Arabidopsis thaliana OSB2 (Protein OSB2, chloroplastic)

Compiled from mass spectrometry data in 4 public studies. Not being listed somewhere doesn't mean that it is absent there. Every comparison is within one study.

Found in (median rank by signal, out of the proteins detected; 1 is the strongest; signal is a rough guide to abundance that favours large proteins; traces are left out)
  seedling [#3300 of 5800 (1 study)]
  whole plant [#6500 of 10000 (1 study)]

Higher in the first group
  clpc1 mutant vs wild type — seedlings of Arabidopsis thaliana Col-0 — 3.9-fold (n=3)
  gun1-101 clpc1 double mutant (20 days) vs wild type (11 days) — seedlings of Arabidopsis thaliana Col-0 — 4-fold (n=3)

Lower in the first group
  nitrogen starvation vs control with nitrogen, in atg7 knockout — Arabidopsis thaliana plants — quantified only in atg7 control (n=4)